# Metabolites detected in vehicle-treated human BT-474 breast cancer cells

BT-474 is a human breast cancer cell line that carries an amplified HER2 gene and also expresses estrogen and progesterone receptors, the so-called triple-positive type. These cells received only the DMSO vehicle for 24 hours and served as controls in a study of the estrogen-receptor modulator tamoxifen and the anti-HER2 antibody trastuzumab. Cell pellets were extracted with acidified methanol and analysed by reversed-phase LC-MS in positive ion mode. Features were annotated against a human metabolome library.

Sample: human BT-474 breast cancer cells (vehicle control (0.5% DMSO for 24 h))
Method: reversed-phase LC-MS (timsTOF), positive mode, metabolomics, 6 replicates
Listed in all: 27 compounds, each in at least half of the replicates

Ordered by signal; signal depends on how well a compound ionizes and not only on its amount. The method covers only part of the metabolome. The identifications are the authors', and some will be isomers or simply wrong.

{"Rank": 1, "Metabolite": "Glutathione", "Detected in": "6/6"}
{"Rank": 2, "Metabolite": "Adenosine", "Detected in": "6/6"}
{"Rank": 3, "Metabolite": "Spermine", "Detected in": "6/6"}
{"Rank": 4, "Metabolite": "Adenosine 3',5'-diphosphate", "Detected in": "6/6"}
{"Rank": 5, "Metabolite": "Phenylalanine", "Detected in": "6/6"}
{"Rank": 6, "Metabolite": "CAR 5:0", "Detected in": "6/6"}
{"Rank": 7, "Metabolite": "Pyroglutamic acid", "Detected in": "6/6"}
{"Rank": 8, "Metabolite": "Acetylcarnitine", "Detected in": "6/6"}
{"Rank": 9, "Metabolite": "Sphingosine", "Detected in": "6/6"}
{"Rank": 10, "Metabolite": "Tyrosine", "Detected in": "5/6"}
{"Rank": 11, "Metabolite": "Inosine", "Detected in": "6/6"}
{"Rank": 12, "Metabolite": "GMP", "Detected in": "6/6"}
{"Rank": 13, "Metabolite": "Glycerophosphocholine", "Detected in": "6/6"}
{"Rank": 14, "Metabolite": "Uridine 5'-monophosphate", "Detected in": "6/6"}
{"Rank": 15, "Metabolite": "Aspartyl-lysine", "Detected in": "6/6"}
{"Rank": 16, "Metabolite": "Creatine", "Detected in": "6/6"}
{"Rank": 17, "Metabolite": "CMP", "Detected in": "6/6"}
{"Rank": 18, "Metabolite": "Phenylacetaldehyde", "Detected in": "6/6"}
{"Rank": 19, "Metabolite": "Arginine", "Detected in": "6/6"}
{"Rank": 20, "Metabolite": "Leucine", "Detected in": "6/6"}
{"Rank": 21, "Metabolite": "Valine", "Detected in": "6/6"}
{"Rank": 22, "Metabolite": "dAMP", "Detected in": "5/6"}
{"Rank": 23, "Metabolite": "Glutamic acid", "Detected in": "6/6"}
{"Rank": 24, "Metabolite": "Linoleic acid", "Detected in": "6/6"}
{"Rank": 25, "Metabolite": "Tryptophan", "Detected in": "5/6"}
{"Rank": 26, "Metabolite": "AMP", "Detected in": "5/6"}
{"Rank": 27, "Metabolite": "Trimethylamine", "Detected in": "3/6"}

It is followed by adenosine, the polyamine spermine and a range of nucleotides, amino acids and short-chain acylcarnitines.